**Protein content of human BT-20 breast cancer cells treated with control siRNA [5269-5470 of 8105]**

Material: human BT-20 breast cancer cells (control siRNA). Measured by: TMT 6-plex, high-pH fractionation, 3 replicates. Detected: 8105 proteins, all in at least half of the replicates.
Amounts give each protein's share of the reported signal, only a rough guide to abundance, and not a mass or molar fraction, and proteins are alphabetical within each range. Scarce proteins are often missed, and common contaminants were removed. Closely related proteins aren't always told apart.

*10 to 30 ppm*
- ACOT11
- AGPAT5
- ALG10
- ALG6
- AMMECR1L
- ANKIB1
- ARHGAP32
- ATG2A
- ATL1
- ATP11A
- ATP6V1G1
- ATXN3
- AUH
- B4GALT5
- BCL7C
- BECN1
- BET1L
- BLOC1S1
- BPHL
- BRAF
- C18orf21
- CARD6
- CCDC102A
- CCDC175
- CCDC43
- CDC123
- CDIPT
- CDS2
- CENPU
- CFAP36
- CHEK1
- CHSY1
- CKB
- COMMD9
- COQ8A
- COX11
- DERL1
- DERL2
- DONSON
- DPY30
- DYNLT1
- EEPD1
- ELP2
- ELP6
- ENDOG
- ENOSF1
- EPB41
- ERG28
- ESS2
- EXPH5
- FAM83G
- FBXO28
- FBXO38
- FMR1NB
- FREM2
- FRMD8
- FZD2
- GALNT10
- GINS1
- GMEB2
- GMNN
- GPATCH11
- GRAMD2A
- GSK3A
- GSTZ1
- GTSE1
- GUK1
- HAUS2
- HAUS7
- HOXC10
- HSD3B7
- IFT88
- INTS9
- IRF6
- KCNN4
- KDELR1
- KHNYN
- LAMTOR2
- LDLR
- LETMD1
- LIMK2
- MANBA
- MAPK8
- MARCKSL1
- MED31
- MEGF8
- METTL8
- MFGE8
- MGAT4A
- MNAT1
- MRPL42
- MTMR14
- MTRES1
- NBR1
- NCOA2
- NDOR1
- NDUFAF5
- NECTIN1
- NFIB
- NFKBIL1
- NPAT
- NTMT1
- NUDT2
- ORC5
- PAN3
- PARD6B
- PAX6
- PCOLCE2
- PFKFB3
- PFN2
- PHC2
- PHLDA1
- PIGX
- PITHD1
- PLCD3
- PLD3
- PLEKHA5
- PLEKHF2
- PLEKHG4
- POC1A
- POLR2M
- POLR3D
- POT1
- PRR14L
- PRXL2B
- PSRC1
- PUS10
- PYURF
- RAB17
- RAB4A
- RASSF7
- RBPJ
- RHBDF1
- RIDA
- RIGI
- RIMOC1
- RMDN2
- RMND1
- ROMO1
- RPS27L
- RPS6KA5
- RPS6KC1
- RRAGA
- RRAS
- RUNX2
- SELENOM
- SELENOO
- SEMA5A
- SERPINA3
- SGO1
- SGSH
- SIRT1
- SLC19A1
- SLC26A6
- SLC5A3
- SLC67A1
- SLC7A6OS
- SMAD3
- SMTN
- SNX7
- SQLE
- SRA1
- STARD3NL
- STIM2
- TAPT1
- TATDN1
- TBC1D4
- TBC1D8B
- TIMELESS
- TIMM17B
- TMEM115
- TMEM161A
- TMEM41A
- TMEM41B
- TMEM68
- TMEM9B
- TOE1
- TRNAU1AP
- TRUB1
- TSKU
- TTC38
- TTC4
- UBAP1
- UBE2E3
- UBE2F
- UBTD2
- ULK1
- USF1
- VKORC1L1
- VSIR
- WASHC3
- WDR20
- WDR45
- WDR6
- WDR89
- WRAP53
- XPO6
- YIPF5
- ZNF146
- ZNF430
- ZNF644
- ZRSR2